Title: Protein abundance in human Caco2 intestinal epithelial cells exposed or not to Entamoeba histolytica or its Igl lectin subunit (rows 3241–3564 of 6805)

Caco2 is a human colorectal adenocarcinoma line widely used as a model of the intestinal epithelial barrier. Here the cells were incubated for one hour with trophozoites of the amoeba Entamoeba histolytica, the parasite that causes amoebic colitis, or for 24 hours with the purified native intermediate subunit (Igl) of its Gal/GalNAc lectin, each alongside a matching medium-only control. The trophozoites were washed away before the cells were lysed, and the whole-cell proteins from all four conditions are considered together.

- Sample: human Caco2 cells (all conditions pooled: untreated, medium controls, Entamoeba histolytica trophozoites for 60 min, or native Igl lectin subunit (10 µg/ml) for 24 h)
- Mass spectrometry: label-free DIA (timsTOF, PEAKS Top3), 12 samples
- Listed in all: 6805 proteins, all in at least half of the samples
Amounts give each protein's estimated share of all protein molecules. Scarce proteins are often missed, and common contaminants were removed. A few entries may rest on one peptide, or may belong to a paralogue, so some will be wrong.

- PPP1R2P1, Putative protein phosphatase inhibitor 2-like protein 1 | 78 ppm
- SPDL1, Protein Spindly | 78 ppm
- MGA, MAX gene-associated protein | 78 ppm
- TRIR, Telomerase RNA component interacting RNase | 78 ppm
- VPS53, Vacuolar protein sorting-associated protein 53 homolog | 78 ppm
- OBSCN, Obscurin | 78 ppm
- HMGCL, Hydroxymethylglutaryl-CoA lyase, mitochondrial | 78 ppm
- ARL3, ADP-ribosylation factor-like protein 3 | 78 ppm
- GPALPP1, GPALPP motifs-containing protein 1 | 78 ppm
- PRMT7, Protein arginine N-methyltransferase 7 | 78 ppm
- TBP, TATA-box-binding protein | 78 ppm
- SNRPA, U1 small nuclear ribonucleoprotein A | 78 ppm
- PARG, Poly(ADP-ribose) glycohydrolase | 78 ppm
- PRPSAP1, Phosphoribosyl pyrophosphate synthase-associated protein 1 | 78 ppm
- YTHDF3, YTH domain-containing family protein 3 | 78 ppm
- MIS18BP1, Mis18-binding protein 1 | 77 ppm
- S100A3, Protein S100-A3 | 77 ppm
- EHD4, EH domain-containing protein 4 | 77 ppm
- BAIAP2L1, BAR/IMD domain-containing adapter protein 2-like 1 | 77 ppm
- CCNY, Cyclin-Y | 77 ppm
- SMARCE1, SWI/SNF-related matrix-associated actin-dependent regulator of chromatin subfamily E member 1 | 77 ppm
- SERINC1, Serine incorporator 1 | 77 ppm
- PPP4R2, Serine/threonine-protein phosphatase 4 regulatory subunit 2 | 77 ppm
- ANP32E, Acidic leucine-rich nuclear phosphoprotein 32 family member E | 77 ppm
- SLMAP, Sarcolemmal membrane-associated protein | 77 ppm
- CASP3, Caspase-3 | 77 ppm
- RAD51C, DNA repair protein RAD51 homolog 3 | 77 ppm
- MACROD1, ADP-ribose glycohydrolase MACROD1 | 77 ppm
- RAB3GAP1, Rab3 GTPase-activating protein catalytic subunit | 77 ppm
- NIT1, Deaminated glutathione amidase | 77 ppm
- BAG3, BAG family molecular chaperone regulator 3 | 77 ppm
- PRIM2, DNA primase large subunit | 77 ppm
- GYG1, Glycogenin-1 | 77 ppm
- SYNGR2, Synaptogyrin-2 | 77 ppm
- ANKRD40, Ankyrin repeat domain-containing protein 40 | 77 ppm
- ZC3HC1, Zinc finger C3HC-type protein 1 | 77 ppm
- SCRIB, Protein scribble homolog | 77 ppm
- NDOR1, NADPH-dependent diflavin oxidoreductase 1 | 77 ppm
- SEC24D, Protein transport protein Sec24D | 77 ppm
- ARHGAP1, Rho GTPase-activating protein 1 | 77 ppm
- FKBP9, Peptidyl-prolyl cis-trans isomerase FKBP9 | 77 ppm
- OXSM, 3-oxoacyl-[acyl-carrier-protein] synthase, mitochondrial | 77 ppm
- SPATS2, Spermatogenesis-associated serine-rich protein 2 | 77 ppm
- PCYOX1L, Prenylcysteine oxidase 1-like | 77 ppm
- PGAM5, Serine/threonine-protein phosphatase PGAM5, mitochondrial | 77 ppm
- NCKAP5, Nck-associated protein 5 | 76 ppm
- BCAS2, Pre-mRNA-splicing factor SPF27 | 76 ppm
- POLDIP3, Polymerase delta-interacting protein 3 | 76 ppm
- SRSF6, Serine/arginine-rich splicing factor 6 | 76 ppm
- CHCHD3, MICOS complex subunit MIC19 | 76 ppm
- MAP7D1, MAP7 domain-containing protein 1 | 76 ppm
- H1-3, Histone H1.3 | 76 ppm
- GATAD2B, Transcriptional repressor p66-beta | 76 ppm
- PDZK1P1, Putative PDZ domain-containing protein PDZK1P1 | 76 ppm
- TYMP, Thymidine phosphorylase | 76 ppm
- FASTKD5, FAST kinase domain-containing protein 5, mitochondrial | 76 ppm
- CASP8, Caspase-8 | 76 ppm
- OXNAD1, Oxidoreductase NAD-binding domain-containing protein 1 | 76 ppm
- BNIP1, Vesicle transport protein SEC20 | 76 ppm
- TTC28, Tetratricopeptide repeat protein 28 | 76 ppm
- STYX, Serine/threonine/tyrosine-interacting protein | 76 ppm
- ABHD6, Monoacylglycerol lipase ABHD6 | 76 ppm
- USP13, Ubiquitin carboxyl-terminal hydrolase 13 | 76 ppm
- SLC25A3, Solute carrier family 25 member 3 | 76 ppm
- EXOSC4, Exosome complex component RRP41 | 76 ppm
- MRPL21, Large ribosomal subunit protein bL21m | 76 ppm
- SKIDA1, SKI/DACH domain-containing protein 1 | 76 ppm
- MICAL3, [F-actin]-monooxygenase MICAL3 | 76 ppm
- FCSK, L-fucose kinase | 76 ppm
- PLEKHA6, Pleckstrin homology domain-containing family A member 6 | 76 ppm
- TMED2, Transmembrane emp24 domain-containing protein 2 | 76 ppm
- LSR, Lipolysis-stimulated lipoprotein receptor | 75 ppm
- SCIN, Scinderin | 75 ppm
- TSC22D4, TSC22 domain family protein 4 | 75 ppm
- IVD, Isovaleryl-CoA dehydrogenase, mitochondrial | 75 ppm
- AMDHD2, N-acetylglucosamine-6-phosphate deacetylase | 75 ppm
- HTATSF1, 17S U2 SnRNP complex component HTATSF1 | 75 ppm
- IDH3A, Isocitrate dehydrogenase [NAD] subunit alpha, mitochondrial | 75 ppm
- SNRNP40, U5 small nuclear ribonucleoprotein 40 kDa protein | 75 ppm
- TK1, Thymidine kinase, cytosolic | 75 ppm
- L3HYPDH, Trans-3-hydroxy-L-proline dehydratase | 75 ppm
- GPN2, GPN-loop GTPase 2 | 75 ppm
- SARNP, SAP domain-containing ribonucleoprotein | 75 ppm
- EPB41, Protein 4.1 | 75 ppm
- ASAH1, Acid ceramidase | 75 ppm
- ATP4A, Potassium-transporting ATPase alpha chain 1 | 75 ppm
- EXOC4, Exocyst complex component 4 | 75 ppm
- TCEAL4, Transcription elongation factor A protein-like 4 | 75 ppm
- SUOX, Sulfite oxidase, mitochondrial | 75 ppm
- NIPSNAP2, Protein NipSnap homolog 2 | 75 ppm
- CARD6, Caspase recruitment domain-containing protein 6 | 75 ppm
- ZYG11B, Protein zyg-11 homolog B | 75 ppm
- CYB5B, Cytochrome b5 type B | 74 ppm
- INPP5B, Type II inositol 1,4,5-trisphosphate 5-phosphatase | 74 ppm
- VPS18, Vacuolar protein sorting-associated protein 18 homolog | 74 ppm
- NIFK, MKI67 FHA domain-interacting nucleolar phosphoprotein | 74 ppm
- RTN3, Reticulon-3 | 74 ppm
- DAP3, Small ribosomal subunit protein mS29 | 74 ppm
- SPATA20, Spermatogenesis-associated protein 20 | 74 ppm
- CPD, Carboxypeptidase D | 74 ppm
- MRPL49, Large ribosomal subunit protein mL49 | 74 ppm
- SDHB, Succinate dehydrogenase [ubiquinone] iron-sulfur subunit, mitochondrial | 74 ppm
- KIF3B, Kinesin-like protein KIF3B | 74 ppm
- ENY2, Transcription and mRNA export factor ENY2 | 74 ppm
- GNL3L, Guanine nucleotide-binding protein-like 3-like protein | 74 ppm
- UTP15, U3 small nucleolar RNA-associated protein 15 homolog | 74 ppm
- U2SURP, U2 snRNP-associated SURP motif-containing protein | 74 ppm
- CST3, Cystatin-C | 74 ppm
- UBA3, NEDD8-activating enzyme E1 catalytic subunit | 74 ppm
- NUP37, Nucleoporin Nup37 | 74 ppm
- TMC7, Transmembrane channel-like protein 7 | 74 ppm
- NTMT1, N-terminal Xaa-Pro-Lys N-methyltransferase 1 | 74 ppm
- ISY1, Pre-mRNA-splicing factor ISY1 homolog | 74 ppm
- RETSAT, All-trans-retinol 13,14-reductase | 74 ppm
- CLP1, Polyribonucleotide 5'-hydroxyl-kinase Clp1 | 74 ppm
- RIOX1, Ribosomal oxygenase 1 | 74 ppm
- PTPRM, Receptor-type tyrosine-protein phosphatase mu | 74 ppm
- NUP50, Nuclear pore complex protein Nup50 | 74 ppm
- TAF10, Transcription initiation factor TFIID subunit 10 | 74 ppm
- PARVA, Alpha-parvin | 74 ppm
- CPOX, Oxygen-dependent coproporphyrinogen-III oxidase, mitochondrial | 74 ppm
- WIZ, Protein Wiz | 74 ppm
- GOLGA2, Golgin subfamily A member 2 | 74 ppm
- SIRT5, NAD-dependent protein deacylase sirtuin-5, mitochondrial | 74 ppm
- FARP1, FERM, ARHGEF and pleckstrin domain-containing protein 1 | 74 ppm
- PARVB, Beta-parvin | 74 ppm
- PDIA5, Protein disulfide-isomerase A5 | 74 ppm
- MRPL32, Large ribosomal subunit protein bL32m | 74 ppm
- EPS8L2, Epidermal growth factor receptor kinase substrate 8-like protein 2 | 74 ppm
- RHOQ, Rho-related GTP-binding protein RhoQ | 74 ppm
- ELP4, Elongator complex protein 4 | 74 ppm
- PRKAR2A, cAMP-dependent protein kinase type II-alpha regulatory subunit | 74 ppm
- POLD2, DNA polymerase delta subunit 2 | 74 ppm
- PITX1, Pituitary homeobox 1 | 74 ppm
- MTIF2, Translation initiation factor IF-2, mitochondrial | 73 ppm
- RICTOR, Rapamycin-insensitive companion of mTOR | 73 ppm
- IFIT2, Interferon-induced protein with tetratricopeptide repeats 2 | 73 ppm
- FBXO3, F-box only protein 3 | 73 ppm
- SCAF1, Splicing factor, arginine/serine-rich 19 | 73 ppm
- SH3PXD2B, SH3 and PX domain-containing protein 2B | 73 ppm
- BABAM1, BRISC and BRCA1-A complex member 1 | 73 ppm
- PPFIA1, Liprin-alpha-1 | 73 ppm
- TRIM47, E3 ubiquitin-protein ligase TRIM47 | 73 ppm
- SAFB, Scaffold attachment factor B1 | 73 ppm
- DPH6, Diphthine--ammonia ligase | 73 ppm
- RCC1, Regulator of chromosome condensation | 73 ppm
- PMVK, Phosphomevalonate kinase | 73 ppm
- MCF2L, Guanine nucleotide exchange factor DBS | 73 ppm
- CLTCL1, Clathrin heavy chain 2 | 73 ppm
- ZBTB1, Zinc finger and BTB domain-containing protein 1 | 73 ppm
- BORCS7, BLOC-1-related complex subunit 7 | 73 ppm
- LSM14B, Protein LSM14 homolog B | 73 ppm
- FBXO22, F-box only protein 22 | 73 ppm
- LPIN2, Phosphatidate phosphatase LPIN2 | 73 ppm
- VPS16, Vacuolar protein sorting-associated protein 16 homolog | 73 ppm
- CBX5, Chromobox protein homolog 5 | 73 ppm
- PPP6R1, Serine/threonine-protein phosphatase 6 regulatory subunit 1 | 73 ppm
- RPRD2, Regulation of nuclear pre-mRNA domain-containing protein 2 | 73 ppm
- TNKS2, Poly [ADP-ribose] polymerase tankyrase-2 | 72 ppm
- COQ8A, Atypical kinase COQ8A, mitochondrial | 72 ppm
- TJP2, Tight junction protein 2 | 72 ppm
- MOB4, MOB-like protein phocein | 72 ppm
- ELMO2, Engulfment and cell motility protein 2 | 72 ppm
- PPM1A, Protein phosphatase 1A | 72 ppm
- COA6, Cytochrome c oxidase assembly factor 6 homolog | 72 ppm
- TRNT1, CCA tRNA nucleotidyltransferase 1, mitochondrial | 72 ppm
- PRKAA1, 5'-AMP-activated protein kinase catalytic subunit alpha-1 | 72 ppm
- EIF4ENIF1, Eukaryotic translation initiation factor 4E transporter | 72 ppm
- PCID2, PCI domain-containing protein 2 | 72 ppm
- LRSAM1, E3 ubiquitin-protein ligase LRSAM1 | 72 ppm
- NOP9, Nucleolar protein 9 | 72 ppm
- NUP107, Nuclear pore complex protein Nup107 | 72 ppm
- EXT2, Exostosin-2 | 72 ppm
- ACBD3, Golgi resident protein GCP60 | 72 ppm
- DGUOK, Deoxyguanosine kinase, mitochondrial | 72 ppm
- SEPTIN8, Septin-8 | 72 ppm
- ARHGEF5, Rho guanine nucleotide exchange factor 5 | 72 ppm
- ZMIZ1, Zinc finger MIZ domain-containing protein 1 | 72 ppm
- ELAVL1, ELAV-like protein 1 | 72 ppm
- GTF2F2, General transcription factor IIF subunit 2 | 72 ppm
- PDPK1, 3-phosphoinositide-dependent protein kinase 1 | 72 ppm
- ARHGAP45, Rho GTPase-activating protein 45 | 72 ppm
- NACA4P, Putative nascent polypeptide-associated complex subunit alpha-like protein | 72 ppm
- IDH3B, Isocitrate dehydrogenase [NAD] subunit beta, mitochondrial | 72 ppm
- ANKLE2, Ankyrin repeat and LEM domain-containing protein 2 | 72 ppm
- HSPA2, Heat shock-related 70 kDa protein 2 | 72 ppm
- MRPL14, Large ribosomal subunit protein uL14m | 72 ppm
- KIF16B, Kinesin-like protein KIF16B | 72 ppm
- KIF1A, Kinesin-like protein KIF1A | 72 ppm
- ARHGAP29, Rho GTPase-activating protein 29 | 72 ppm
- TMPO, Lamina-associated polypeptide 2, isoform alpha | 72 ppm
- ERCC3, General transcription and DNA repair factor IIH helicase/translocase subunit XPB | 72 ppm
- ESS2, Splicing factor ESS-2 homolog | 72 ppm
- USP19, Ubiquitin carboxyl-terminal hydrolase 19 | 72 ppm
- CDR2L, Cerebellar degeneration-related protein 2-like | 72 ppm
- VPS11, Vacuolar protein sorting-associated protein 11 homolog | 72 ppm
- PDCL, Phosducin-like protein | 72 ppm
- FOLR1, Folate receptor alpha | 71 ppm
- TACC1, Transforming acidic coiled-coil-containing protein 1 | 71 ppm
- ACSL1, Long-chain-fatty-acid--CoA ligase 1 | 71 ppm
- PTGR2, Prostaglandin reductase 2 | 71 ppm
- INPP4A, Inositol polyphosphate-4-phosphatase type I A | 71 ppm
- NUMB, Protein numb homolog | 71 ppm
- MISP, Mitotic interactor and substrate of PLK1 | 71 ppm
- ULK1, Serine/threonine-protein kinase ULK1 | 71 ppm
- NOMO1, BOS complex subunit NOMO1 | 71 ppm
- NOMO2, BOS complex subunit NOMO2 | 71 ppm
- NOMO3, BOS complex subunit NOMO3 | 71 ppm
- CHTOP, Chromatin target of PRMT1 protein | 71 ppm
- ERCC6L, DNA excision repair protein ERCC-6-like | 71 ppm
- TNFAIP3, Tumor necrosis factor alpha-induced protein 3 | 71 ppm
- RILP, Rab-interacting lysosomal protein | 71 ppm
- PPP4R1, Serine/threonine-protein phosphatase 4 regulatory subunit 1 | 71 ppm
- MAPT, Microtubule-associated protein tau | 71 ppm
- TAF1L, Transcription initiation factor TFIID subunit 1-like | 71 ppm
- TOPBP1, DNA topoisomerase 2-binding protein 1 | 71 ppm
- MCRS1, Microspherule protein 1 | 71 ppm
- INTS3, Integrator complex subunit 3 | 71 ppm
- SPIN1, Spindlin-1 | 71 ppm
- LRCH1, Leucine-rich repeat and calponin homology domain-containing protein 1 | 71 ppm
- NIPBL, Nipped-B-like protein | 71 ppm
- TRIM21, E3 ubiquitin-protein ligase TRIM21 | 71 ppm
- QNG1, Queuosine 5'-phosphate N-glycosylase/hydrolase | 71 ppm
- GIGYF2, GRB10-interacting GYF protein 2 | 71 ppm
- RBM12B, RNA-binding protein 12B | 71 ppm
- RSF1, Remodeling and spacing factor 1 | 71 ppm
- DYNLT1, Dynein light chain Tctex-type 1 | 71 ppm
- RDH11, Retinol dehydrogenase 11 | 71 ppm
- LARP4B, La-related protein 4B | 71 ppm
- PSMG2, Proteasome assembly chaperone 2 | 71 ppm
- SUMO1P1, Small ubiquitin-related modifier 5 | 71 ppm
- STK3, Serine/threonine-protein kinase 3 | 71 ppm
- AAMDC, Mth938 domain-containing protein | 71 ppm
- DYM, Dymeclin | 71 ppm
- YME1L1, ATP-dependent zinc metalloprotease YME1L1 | 71 ppm
- ABL2, Tyrosine-protein kinase ABL2 | 71 ppm
- USE1, Vesicle transport protein USE1 | 71 ppm
- SUZ12, Polycomb protein SUZ12 | 71 ppm
- SKIC3, Superkiller complex protein 3 | 71 ppm
- SPAG7, Sperm-associated antigen 7 | 71 ppm
- STAG2, Cohesin subunit SA-2 | 71 ppm
- MTUS1, Microtubule-associated tumor suppressor 1 | 70 ppm
- LEO1, RNA polymerase-associated protein LEO1 | 70 ppm
- NT5C, 5'(3')-deoxyribonucleotidase, cytosolic type | 70 ppm
- PIKFYVE, 1-phosphatidylinositol 3-phosphate 5-kinase | 70 ppm
- SFSWAP, Splicing factor, suppressor of white-apricot homolog | 70 ppm
- PM20D2, Xaa-Arg dipeptidase | 70 ppm
- PPP1CC, Serine/threonine-protein phosphatase PP1-gamma catalytic subunit | 70 ppm
- PPFIA3, Liprin-alpha-3 | 70 ppm
- CUL3, Cullin-3 | 70 ppm
- PRMT9, Protein arginine N-methyltransferase 9 | 70 ppm
- ALDH4A1, Delta-1-pyrroline-5-carboxylate dehydrogenase, mitochondrial | 70 ppm
- STARD7, StAR-related lipid transfer protein 7, mitochondrial | 70 ppm
- L3MBTL2, Lethal(3)malignant brain tumor-like protein 2 | 70 ppm
- DNAJC5, DnaJ homolog subfamily C member 5 | 70 ppm
- OSTC, Oligosaccharyltransferase complex subunit OSTC | 70 ppm
- STARD4, StAR-related lipid transfer protein 4 | 70 ppm
- TOMM6, Mitochondrial import receptor subunit TOM6 homolog | 70 ppm
- CDK5RAP3, CDK5 regulatory subunit-associated protein 3 | 70 ppm
- TRDMT1, tRNA (cytosine(38)-C(5))-methyltransferase | 70 ppm
- INTS6, Integrator complex subunit 6 | 70 ppm
- ULK3, Serine/threonine-protein kinase ULK3 | 70 ppm
- GORAB, RAB6-interacting golgin | 70 ppm
- SPC24, Kinetochore protein Spc24 | 70 ppm
- TBCC, Tubulin-specific chaperone C | 70 ppm
- TAF6, Transcription initiation factor TFIID subunit 6 | 70 ppm
- LSM6, U6 snRNA-associated Sm-like protein LSm6 | 70 ppm
- RBPJ, Recombining binding protein suppressor of hairless | 70 ppm
- MED4, Mediator of RNA polymerase II transcription subunit 4 | 70 ppm
- TDRD7, Tudor domain-containing protein 7 | 70 ppm
- MAVS, Mitochondrial antiviral-signaling protein | 70 ppm
- GINS4, DNA replication complex GINS protein SLD5 | 70 ppm
- GBP2, Guanylate-binding protein 2 | 70 ppm
- CTU1, Cytoplasmic tRNA 2-thiolation protein 1 | 70 ppm
- PAPSS2, Bifunctional 3'-phosphoadenosine 5'-phosphosulfate synthase 2 | 70 ppm
- SRP19, Signal recognition particle 19 kDa protein | 70 ppm
- RNF14, E3 ubiquitin-protein ligase RNF14 | 70 ppm
- SCAMP1, Secretory carrier-associated membrane protein 1 | 70 ppm
- GCAT, 2-amino-3-ketobutyrate coenzyme A ligase, mitochondrial | 70 ppm
- MRPS27, Small ribosomal subunit protein mS27 | 69 ppm
- CPSF6, Cleavage and polyadenylation specificity factor subunit 6 | 69 ppm
- RBMX2, RNA-binding motif protein, X-linked 2 | 69 ppm
- CDC37L1, Hsp90 co-chaperone Cdc37-like 1 | 69 ppm
- PHF14, PHD finger protein 14 | 69 ppm
- CCDC137, Coiled-coil domain-containing protein 137 | 69 ppm
- VAPA, Vesicle-associated membrane protein-associated protein A | 69 ppm
- CASP7, Caspase-7 | 69 ppm
- TACC2, Transforming acidic coiled-coil-containing protein 2 | 69 ppm
- PDE4D, 3',5'-cyclic-AMP phosphodiesterase 4D | 69 ppm
- GLA, Alpha-galactosidase A | 69 ppm
- SMARCAD1, SWI/SNF-related matrix-associated actin-dependent regulator of chromatin subfamily A containing DEAD/H box 1 | 69 ppm
- CTU2, Cytoplasmic tRNA 2-thiolation protein 2 | 69 ppm
- SRRM1, Serine/arginine repetitive matrix protein 1 | 69 ppm
- GID8, Glucose-induced degradation protein 8 homolog | 69 ppm
- EXOC1, Exocyst complex component 1 | 69 ppm
- WDR4, tRNA (guanine-N(7)-)-methyltransferase non-catalytic subunit WDR4 | 69 ppm
- RIMOC1, RAB7A-interacting MON1-CCZ1 complex subunit 1 | 69 ppm
- STIM2, Stromal interaction molecule 2 | 69 ppm
- HIF1AN, Hypoxia-inducible factor 1-alpha inhibitor | 69 ppm
- DENND10P1, Putative DENN domain-containing protein 10 B | 69 ppm
- DENND10, DENN domain-containing protein 10 | 69 ppm
- RABGAP1L, Rab GTPase-activating protein 1-like | 69 ppm
- RAD21, Double-strand-break repair protein rad21 homolog | 69 ppm
- ACTR10, Actin-related protein 10 | 69 ppm
- METAP1, Methionine aminopeptidase 1 | 69 ppm
- LCMT1, Leucine carboxyl methyltransferase 1 | 69 ppm
- GSE1, Genetic suppressor element 1 | 69 ppm
- ARIH2, E3 ubiquitin-protein ligase ARIH2 | 69 ppm
- RPL38, Large ribosomal subunit protein eL38 | 69 ppm
- GPX4, Phospholipid hydroperoxide glutathione peroxidase GPX4 | 69 ppm
- PPP4R3B, Serine/threonine-protein phosphatase 4 regulatory subunit 3B | 69 ppm
- FOXRED1, FAD-dependent oxidoreductase domain-containing protein 1 | 69 ppm
- SOD2, Superoxide dismutase [Mn], mitochondrial | 69 ppm
- DNAJC21, DnaJ homolog subfamily C member 21 | 69 ppm
- KIAA1143, Uncharacterized protein KIAA1143 | 69 ppm
- HPF1, Histone PARylation factor 1 | 69 ppm
- IVNS1ABP, Influenza virus NS1A-binding protein | 69 ppm
- CKAP4, Cytoskeleton-associated protein 4 | 68 ppm
- KNOP1, Lysine-rich nucleolar protein 1 | 68 ppm
- PUM1, Pumilio homolog 1 | 68 ppm
- ALG5, Dolichyl-phosphate beta-glucosyltransferase | 68 ppm
- HLCS, Biotin--protein ligase | 68 ppm
- WDR6, tRNA (34-2'-O)-methyltransferase regulator WDR6 | 68 ppm
- CCDC59, Thyroid transcription factor 1-associated protein 26 | 68 ppm